Proteins of the adult female Drosophila melanogaster gut 6 h after oral Pseudomonas entomophila infection (1 to 203 of 4873)

Adult female fruit flies were fed the entomopathogenic bacterium Pseudomonas entomophila. Their whole intestines were dissected 6 hours later, with 30 guts pooled per sample. Females are more susceptible than males to this infection, which causes oxidative stress, blocks defecation and reduces gut peristalsis.

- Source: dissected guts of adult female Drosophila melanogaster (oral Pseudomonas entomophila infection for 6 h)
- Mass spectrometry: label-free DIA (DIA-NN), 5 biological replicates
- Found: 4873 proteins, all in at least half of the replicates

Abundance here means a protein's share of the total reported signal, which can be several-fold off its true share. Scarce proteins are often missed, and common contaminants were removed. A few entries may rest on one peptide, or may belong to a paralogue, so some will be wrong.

| Rank | Gene name | Protein | Organism | Abundance (%) |
| --- | --- | --- | --- | --- |
| 1 | Pebp1 | LP12095p | Drosophila melanogaster | 3.5 |
| 2 | Act42A/Act79B/Act5C/… | Actin-42A | Drosophila melanogaster | 2.3 |
| 3 | eEF1alpha2/eEF1alpha1 | Elongation factor 1-alpha 2 | Drosophila melanogaster | 1.8 |
| 4 | Act79B/Act5C/Act57B/… | Actin, larval muscle | Drosophila melanogaster | 1.5 |
| 5 | sesB | ADP,ATP carrier protein | Drosophila melanogaster | 1.4 |
| 6 | fabp | Fatty acid binding protein, isoform C | Drosophila melanogaster | 1.3 |
| 7 | His2Av/His2A | Histone H2A.v | Drosophila melanogaster | 1.1 |
| 8 | blw | ATP synthase subunit alpha, mitochondrial | Drosophila melanogaster | 1 |
| 9 | Cs1 | Probable citrate synthase, mitochondrial | Drosophila melanogaster | 0.81 |
| 10 | RpL23 | Large ribosomal subunit protein uL14 | Drosophila melanogaster | 0.67 |
| 11 | Act57B | Actin-57B | Drosophila melanogaster | 0.66 |
| 12 | His2B | Histone H2B | Drosophila melanogaster | 0.61 |
| 13 | ATPsynbeta | ATP synthase subunit beta, mitochondrial | Drosophila melanogaster | 0.61 |
| 14 | Idh | Isocitrate dehydrogenase | Drosophila melanogaster | 0.55 |
| 15 | His3.3A/His3.3B/His3 | Histone H3.3A | Drosophila melanogaster | 0.52 |
| 16 | RpS14a/RpS14b | Small ribosomal subunit protein uS11A | Drosophila melanogaster | 0.52 |
| 17 | RpS25 | Small ribosomal subunit protein eS25 | Drosophila melanogaster | 0.51 |
| 18 | RpL4 | Large ribosomal subunit protein uL4 | Drosophila melanogaster | 0.51 |
| 19 | RpS23 | Small ribosomal subunit protein uS12 | Drosophila melanogaster | 0.5 |
| 20 | RpL12 | 60S ribosomal protein L12 | Drosophila melanogaster | 0.5 |
| 21 | CG15347-RB | LP18071p | Drosophila melanogaster | 0.49 |
| 22 | Vha68-2 | V-type proton ATPase catalytic subunit A isoform 2 | Drosophila melanogaster | 0.46 |
| 23 | RpS6 | Small ribosomal subunit protein eS6 | Drosophila melanogaster | 0.45 |
| 24 | eEF1alpha1 | Elongation factor 1-alpha 1 | Drosophila melanogaster | 0.45 |
| 25 | betaTub60D/betaTub85D/betaTub56D | Tubulin beta-3 chain | Drosophila melanogaster | 0.44 |
| 26 | Mpcp1 | Phosphate carrier protein, mitochondrial | Drosophila melanogaster | 0.44 |
| 27 | porin | Voltage-dependent anion-selective channel | Drosophila melanogaster | 0.43 |
| 28 | RpS7 | Small ribosomal subunit protein eS7 | Drosophila melanogaster | 0.38 |
| 29 | His4 | Histone H4 | Drosophila melanogaster | 0.38 |
| 30 | RpL9 | Large ribosomal subunit protein uL6 | Drosophila melanogaster | 0.38 |
| 31 | RpL13A | Large ribosomal subunit protein uL13 | Drosophila melanogaster | 0.38 |
| 32 | RpL10 | Large ribosomal subunit protein uL16 | Drosophila melanogaster | 0.37 |
| 33 | mt:CoII | Cytochrome c oxidase subunit 2 | Drosophila melanogaster | 0.37 |
| 34 | RpS5a/RpS5b | Small ribosomal subunit protein uS7A | Drosophila melanogaster | 0.37 |
| 35 | RpL7A | Large ribosomal subunit protein eL8 | Drosophila melanogaster | 0.37 |
| 36 | RpL14 | Large ribosomal subunit protein eL14 | Drosophila melanogaster | 0.36 |
| 37 | RpS9 | Small ribosomal subunit protein uS4 | Drosophila melanogaster | 0.35 |
| 38 | Adh | Alcohol dehydrogenase | Drosophila melanogaster | 0.35 |
| 39 | RpL13 | Large ribosomal subunit protein eL13 | Drosophila melanogaster | 0.34 |
| 40 | RpL7 | Large ribosomal subunit protein uL30 | Drosophila melanogaster | 0.34 |
| 41 | RpL31 | Large ribosomal subunit protein eL31 | Drosophila melanogaster | 0.34 |
| 42 | Argk1 | Arginine kinase 1 | Drosophila melanogaster | 0.34 |
| 43 | Mhc | Myosin heavy chain, muscle | Drosophila melanogaster | 0.34 |
| 44 | RpL39 | Large ribosomal subunit protein eL39 | Drosophila melanogaster | 0.33 |
| 45 | Vha26 | V-type proton ATPase subunit E | Drosophila melanogaster | 0.32 |
| 46 | ATPsynF | Putative ATP synthase subunit f, mitochondrial | Drosophila melanogaster | 0.32 |
| 47 | RpS2 | Small ribosomal subunit protein uS5 | Drosophila melanogaster | 0.31 |
| 48 | ATPsyngamma | ATP synthase subunit gamma, mitochondrial | Drosophila melanogaster | 0.31 |
| 49 | Cyt-c-p | Cytochrome c-2 | Drosophila melanogaster | 0.3 |
| 50 | awd | Nucleoside diphosphate kinase | Drosophila melanogaster | 0.3 |
| 51 | ATPsynG | ATP synthase subunit | Drosophila melanogaster | 0.3 |
| 52 | RpL27A | Large ribosomal subunit protein uL15 | Drosophila melanogaster | 0.3 |
| 53 | RpL26 | GEO07453p1 | Drosophila melanogaster | 0.29 |
| 54 | RpL18A | Large ribosomal subunit protein eL20 | Drosophila melanogaster | 0.29 |
| 55 | Mlp60A | Muscle LIM protein 1 | Drosophila melanogaster | 0.29 |
| 56 | RpL3 | Large ribosomal subunit protein uL3 | Drosophila melanogaster | 0.29 |
| 57 | P5CS | Delta-1-pyrroline-5-carboxylate synthase | Drosophila melanogaster | 0.29 |
| 58 | RpL18 | Large ribosomal subunit protein eL18 | Drosophila melanogaster | 0.29 |
| 59 | RpL8 | Large ribosomal subunit protein uL2 | Drosophila melanogaster | 0.29 |
| 60 | Hsp83 | Heat shock protein 83 | Drosophila melanogaster | 0.28 |
| 61 | RpL11 | Large ribosomal subunit protein uL5 | Drosophila melanogaster | 0.28 |
| 62 | RpS4 | Small ribosomal subunit protein eS4 | Drosophila melanogaster | 0.28 |
| 63 | eEF2 | Eukaryotic translation elongation factor 2 | Drosophila melanogaster | 0.28 |
| 64 | RpL35A | 60S ribosomal protein L35a | Drosophila melanogaster | 0.28 |
| 65 | Vha55 | V-type proton ATPase subunit B | Drosophila melanogaster | 0.27 |
| 66 | 14-3-3zeta | 14-3-3 protein zeta | Drosophila melanogaster | 0.27 |
| 67 | RpL6 | 60S ribosomal protein L6 | Drosophila melanogaster | 0.27 |
| 68 | Dmel\CG5399 | GH25158p | Drosophila melanogaster | 0.27 |
| 69 | GstD1 | Glutathione S-transferase D1 | Drosophila melanogaster | 0.27 |
| 70 | RpS13 | Small ribosomal subunit protein uS15 | Drosophila melanogaster | 0.26 |
| 71 | RpL10Ab | Large ribosomal subunit protein uL1 | Drosophila melanogaster | 0.26 |
| 72 | RpL34a | 60S ribosomal protein L34 | Drosophila melanogaster | 0.25 |
| 73 | RpS19a | Small ribosomal subunit protein eS19A | Drosophila melanogaster | 0.25 |
| 74 | Yp1 | Vitellogenin-1 | Drosophila melanogaster | 0.24 |
| 75 | RpL32 | Large ribosomal subunit protein eL32 | Drosophila melanogaster | 0.24 |
| 76 | RpL28 | Large ribosomal subunit protein eL28 | Drosophila melanogaster | 0.24 |
| 77 | RpL38 | Large ribosomal subunit protein eL38 | Drosophila melanogaster | 0.23 |
| 78 | RpL23A | FI01658p | Drosophila melanogaster | 0.23 |
| 79 | Mpcp2 | Phosphate carrier protein, mitochondrial | Drosophila melanogaster | 0.23 |
| 80 | RpL27 | 60S ribosomal protein L27 | Drosophila melanogaster | 0.23 |
| 81 | COX4 | Cytochrome c oxidase subunit 4 | Drosophila melanogaster | 0.22 |
| 82 | RpS27A/RpL40 | Ubiquitin-ribosomal protein eS31 fusion protein | Drosophila melanogaster | 0.21 |
| 83 | alphaTub84B/alphaTub85E | Tubulin alpha-1 chain | Drosophila melanogaster | 0.21 |
| 84 | Ar1 | Aldo-keto reductase 1B | Drosophila melanogaster | 0.21 |
| 85 | RpS3A | Small ribosomal subunit protein eS1 | Drosophila melanogaster | 0.21 |
| 86 | Hsc70-4 | Heat shock 70 kDa protein cognate 4 | Drosophila melanogaster | 0.21 |
| 87 | Dmel\CG31198 | Aminopeptidase | Drosophila melanogaster | 0.2 |
| 88 | RpS18 | Small ribosomal subunit protein uS13 | Drosophila melanogaster | 0.2 |
| 89 | RpL15 | Large ribosomal subunit protein eL15 | Drosophila melanogaster | 0.2 |
| 90 | eIF4A | Eukaryotic initiation factor 4A | Drosophila melanogaster | 0.2 |
| 91 | RpS8 | Small ribosomal subunit protein eS8 | Drosophila melanogaster | 0.2 |
| 92 | RpL30 | 60S ribosomal protein L30 | Drosophila melanogaster | 0.2 |
| 93 | Cat | Catalase | Drosophila melanogaster | 0.2 |
| 94 | RpS15Aa | Small ribosomal subunit protein uS8A | Drosophila melanogaster | 0.19 |
| 95 | ND-51 | NADH dehydrogenase [ubiquinone] flavoprotein 1, mitochondrial | Drosophila melanogaster | 0.19 |
| 96 | Mdh2 | Malate dehydrogenase, mitochondrial | Drosophila melanogaster | 0.19 |
| 97 | RpL22 | Large ribosomal subunit protein eL22 | Drosophila melanogaster | 0.19 |
| 98 | RpS30 | Ribosomal protein S30, isoform A | Drosophila melanogaster | 0.19 |
| 99 | mdcds_23070 | Uncharacterized protein | Drosophila melanogaster | 0.19 |
| 100 | RpS3 | Small ribosomal subunit protein uS3 | Drosophila melanogaster | 0.19 |
| 101 | RpS16 | Small ribosomal subunit protein uS9 | Drosophila melanogaster | 0.19 |
| 102 | Yp2 | Vitellogenin-2 | Drosophila melanogaster | 0.18 |
| 103 | Yp3 | Vitellogenin-3 | Drosophila melanogaster | 0.18 |
| 104 | RpL21 | 60S ribosomal protein L21 | Drosophila melanogaster | 0.18 |
| 105 | UQCR-C2 | AT02348p | Drosophila melanogaster | 0.18 |
| 106 | RpL5 | Large ribosomal subunit protein uL18 | Drosophila melanogaster | 0.18 |
| 107 | Hsp68/Hsc70-2/Hsc70-4/… | Heat shock protein 68 | Drosophila melanogaster | 0.18 |
| 108 | RpL17 | Large ribosomal subunit protein uL22 | Drosophila melanogaster | 0.17 |
| 109 | RpS24 | 40S ribosomal protein S24 | Drosophila melanogaster | 0.17 |
| 110 | PHGPx | Glutathione peroxidase | Drosophila melanogaster | 0.17 |
| 111 | RpL35 | 60S ribosomal protein L35 | Drosophila melanogaster | 0.17 |
| 112 | Gdh | Glutamate dehydrogenase, mitochondrial | Drosophila melanogaster | 0.16 |
| 113 | RpS11 | Small ribosomal subunit protein uS17 | Drosophila melanogaster | 0.16 |
| 114 | Vha68-1/Vha68-2 | V-type proton ATPase catalytic subunit A isoform 1 | Drosophila melanogaster | 0.16 |
| 115 | tuf1 | Elongation factor Tu | Pseudomonas entomophila | 0.16 |
| 116 | Mcad | Medium-chain specific acyl-CoA dehydrogenase, mitochondrial | Drosophila melanogaster | 0.16 |
| 117 | cype | Cyclope, isoform A | Drosophila melanogaster | 0.16 |
| 118 | Mtpbeta | acetyl-CoA C-acyltransferase | Drosophila melanogaster | 0.16 |
| 119 | mAcon1 | Aconitate hydratase, mitochondrial | Drosophila melanogaster | 0.16 |
| 120 | tsr | Cofilin/actin-depolymerizing factor homolog | Drosophila melanogaster | 0.16 |
| 121 | RFeSP | Cytochrome b-c1 complex subunit Rieske, mitochondrial | Drosophila melanogaster | 0.16 |
| 122 | CNBP | CCHC-type zinc finger nucleic acid binding protein | Drosophila melanogaster | 0.15 |
| 123 | Cyp1 | Peptidyl-prolyl cis-trans isomerase | Drosophila melanogaster | 0.15 |
| 124 | RpLP0 | Large ribosomal subunit protein uL10 | Drosophila melanogaster | 0.15 |
| 125 | RpS17 | Small ribosomal subunit protein eS17 | Drosophila melanogaster | 0.15 |
| 126 | Vha36-1 | V-type proton ATPase subunit D 1 | Drosophila melanogaster | 0.15 |
| 127 | Dmel\CG3609 | Trans-1,2-dihydrobenzene-1,2-diol dehydrogenase | Drosophila melanogaster | 0.15 |
| 128 | l(2)efl | Protein lethal(2)essential for life | Drosophila melanogaster | 0.15 |
| 129 | Gp93 | Heat shock protein 83 | Drosophila melanogaster | 0.15 |
| 130 | Hsp60A/Hsp60C | Heat shock protein 60A | Drosophila melanogaster | 0.15 |
| 131 | up | Troponin T, skeletal muscle | Drosophila melanogaster | 0.15 |
| 132 | RpL24 | Large ribosomal subunit protein eL24 | Drosophila melanogaster | 0.15 |
| 133 | ERp60 | Protein disulfide-isomerase | Drosophila melanogaster | 0.14 |
| 134 | RpL36 | Large ribosomal subunit protein eL36 | Drosophila melanogaster | 0.14 |
| 135 | CG5839 | Aminopeptidase | Drosophila melanogaster | 0.14 |
| 136 | Vha13 | V-type proton ATPase subunit G | Drosophila melanogaster | 0.14 |
| 137 | RpS20 | Small ribosomal subunit protein uS10 | Drosophila melanogaster | 0.14 |
| 138 | Sec61beta | Protein transport protein Sec61 subunit beta | Drosophila melanogaster | 0.13 |
| 139 | Gapdh1/Gapdh2 | Glyceraldehyde-3-phosphate dehydrogenase 1 | Drosophila melanogaster | 0.13 |
| 140 | RpS10b | Small ribosomal subunit protein eS10B | Drosophila melanogaster | 0.13 |
| 141 | UQCR-Q | Cytochrome b-c1 complex subunit 8 | Drosophila melanogaster | 0.13 |
| 142 | muc | Dihydrolipoyllysine-residue acetyltransferase component of pyruvate dehydrogenase complex, mitochondrial | Drosophila melanogaster | 0.13 |
| 143 | Acox3 | Acyl-coenzyme A oxidase | Drosophila melanogaster | 0.13 |
| 144 | Rack1 | Small ribosomal subunit protein RACK1 | Drosophila melanogaster | 0.13 |
| 145 | ATPsynO | ATP synthase subunit O, mitochondrial | Drosophila melanogaster | 0.13 |
| 146 | Hsc70-3 | Endoplasmic reticulum chaperone BiP | Drosophila melanogaster | 0.13 |
| 147 | Gdi | Rab GDP dissociation inhibitor | Drosophila melanogaster | 0.12 |
| 148 | capt | Adenylyl cyclase-associated protein | Drosophila melanogaster | 0.12 |
| 149 | SERCA | Calcium-transporting ATPase sarcoplasmic/endoplasmic reticulum type | Drosophila melanogaster | 0.12 |
| 150 | Tkt | transketolase | Drosophila melanogaster | 0.12 |
| 151 | wal | Electron transfer flavoprotein subunit alpha | Drosophila melanogaster | 0.12 |
| 152 | Arf1 | ADP-ribosylation factor 1 | Drosophila melanogaster | 0.12 |
| 153 | Rab1 | FI01544p | Drosophila melanogaster | 0.12 |
| 154 | apolpp | Apolipophorins | Drosophila melanogaster | 0.12 |
| 155 | ATPsynB | ATP synthase subunit b, mitochondrial | Drosophila melanogaster | 0.12 |
| 156 | Myo61F | Unconventional myosin IC | Drosophila melanogaster | 0.12 |
| 157 | Mfe2 | Peroxisomal multifunctional enzyme type 2 | Drosophila melanogaster | 0.12 |
| 158 | mnl | Monalysin | Pseudomonas entomophila | 0.12 |
| 159 | Dip-B | Dipeptidase B, isoform A | Drosophila melanogaster | 0.12 |
| 160 | ETFB | Electron transfer flavoprotein subunit beta | Drosophila melanogaster | 0.11 |
| 161 | Gapdh2 | Glyceraldehyde-3-phosphate dehydrogenase 2 | Drosophila melanogaster | 0.11 |
| 162 | anon-WO0153538.36 | Acetyl-CoA hydrolase | Drosophila melanogaster | 0.11 |
| 163 | ATPsynD | ATP synthase subunit d, mitochondrial | Drosophila melanogaster | 0.11 |
| 164 | Pdi | Protein disulfide-isomerase | Drosophila melanogaster | 0.11 |
| 165 | Tm2/Tm1 | Tropomyosin-2 | Drosophila melanogaster | 0.11 |
| 166 | trol | Terribly reduced optic lobes, isoform AT | Drosophila melanogaster | 0.11 |
| 167 | Tm1 | Tropomyosin-1, isoforms 33/34 | Drosophila melanogaster | 0.11 |
| 168 | Jon65Aiv | Jonah 65Aiv | Drosophila melanogaster | 0.11 |
| 169 | AOX1 | Aldehyde oxidase 1 | Drosophila melanogaster | 0.11 |
| 170 | Mdh1 | Malate dehydrogenase | Drosophila melanogaster | 0.11 |
| 171 | CG8775 | glutamyl aminopeptidase | Drosophila melanogaster | 0.11 |
| 172 | sta | Small ribosomal subunit protein uS2 | Drosophila melanogaster | 0.11 |
| 173 | Echs1 | Enoyl-CoA hydratase, short chain 1, isoform A | Drosophila melanogaster | 0.11 |
| 174 | Dmel\CG5958 | MIP26555p1 | Drosophila melanogaster | 0.1 |
| 175 | RpS28b | Small ribosomal subunit protein eS28 | Drosophila melanogaster | 0.1 |
| 176 | Prm | Paramyosin, long form | Drosophila melanogaster | 0.1 |
| 177 | Mlc2 | Myosin regulatory light chain 2 | Drosophila melanogaster | 0.1 |
| 178 | VhaSFD | V-type proton ATPase subunit H | Drosophila melanogaster | 0.1 |
| 179 | RpL19 | Large ribosomal subunit protein eL19 | Drosophila melanogaster | 0.1 |
| 180 | Eno | Enolase | Drosophila melanogaster | 0.099 |
| 181 | Agpat4 | 1-Acylglycerol-3-phosphate O-acyltransferase 4, isoform A | Drosophila melanogaster | 0.099 |
| 182 | rplU | Large ribosomal subunit protein bL21 | Pseudomonas entomophila | 0.098 |
| 183 | Vha44 | V-type proton ATPase subunit C | Drosophila melanogaster | 0.098 |
| 184 | mesh | Protein mesh | Drosophila melanogaster | 0.097 |
| 185 | Moe | Moesin/ezrin/radixin homolog 1 | Drosophila melanogaster | 0.097 |
| 186 | fiz | Fezzik, isoform A | Drosophila melanogaster | 0.097 |
| 187 | CG3884-RB | IP19903p | Drosophila melanogaster | 0.097 |
| 188 | Tudor-SN | Staphylococcal nuclease domain-containing protein 1 | Drosophila melanogaster | 0.096 |
| 189 | chic | Profilin | Drosophila melanogaster | 0.096 |
| 190 | Prx2 | Peroxiredoxin 2 | Drosophila melanogaster | 0.096 |
| 191 | mt:Cyt-b | Cytochrome b | Drosophila melanogaster | 0.096 |
| 192 | alpha-KGDHC | Dihydrolipoyllysine-residue succinyltransferase component of 2-oxoglutarate dehydrogenase complex, mitochondrial | Drosophila melanogaster | 0.096 |
| 193 | Aldh | Aldehyde dehydrogenase | Drosophila melanogaster | 0.096 |
| 194 | RpL29 | Large ribosomal subunit protein eL29 | Drosophila melanogaster | 0.095 |
| 195 | PCB | Pyruvate carboxylase | Drosophila melanogaster | 0.095 |
| 196 | RhoGDI | Rho GDP-dissociation inhibitor 3 | Drosophila melanogaster | 0.095 |
| 197 | Rab3 | Ras-related protein Rab-3 | Drosophila melanogaster | 0.095 |
| 198 | ALT | Alanine transaminase | Drosophila melanogaster | 0.094 |
| 199 | RpL36A | IP17351p | Drosophila melanogaster | 0.094 |
| 200 | Tsp42Ed | Tetraspanin | Drosophila melanogaster | 0.094 |
| 201 | RpL37-1 | Large ribosomal subunit protein eL37A | Drosophila melanogaster | 0.093 |
| 202 | eEF1gamma | Elongation factor 1-gamma | Drosophila melanogaster | 0.093 |
| 203 | RpL37A | Large ribosomal subunit protein eL43 | Drosophila melanogaster | 0.093 |

Pebp1 is the most abundant protein, followed by actin, elongation factor 1-alpha and the mitochondrial ADP/ATP carrier. Some identified proteins may derive from the ingested bacteria, since the whole gut was sampled with its contents.